Rnf170 – E3 ubiquitin-protein ligase RNF170, Rattus norvegicus

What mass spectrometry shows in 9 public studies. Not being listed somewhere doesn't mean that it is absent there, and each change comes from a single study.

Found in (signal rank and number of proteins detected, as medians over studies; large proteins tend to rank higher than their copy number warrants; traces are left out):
hippocampus [#3300 of 6800 (4 studies, 2400 to 5200)]
trigeminal ganglion [#3000 of 4800 (1 study)]

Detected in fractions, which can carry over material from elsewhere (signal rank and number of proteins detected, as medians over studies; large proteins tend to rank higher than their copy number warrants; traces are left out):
liver, microsomes [#1100 of 5400 (1 study)]
brain, synaptic vesicles [#920 of 3200 (1 study)]

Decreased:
rat INS-1E insulinoma cells | thapsigargin 200 nM (16 h) vs untreated | 2.8-fold (n=2)
rat INS-1E insulinoma cells | thapsigargin 200 nM (24 h) vs untreated | 3.1-fold (n=2)
membrane-enriched fraction of rat L6 myoblast cell line differentiated into myotubes | 3 days of differentiation vs undifferentiated myoblasts | 1.4-fold (n=3)
membrane-enriched fraction of rat L6 myoblast cell line differentiated into myotubes | 7-day myotubes vs undifferentiated myoblasts | 1.6-fold (n=3)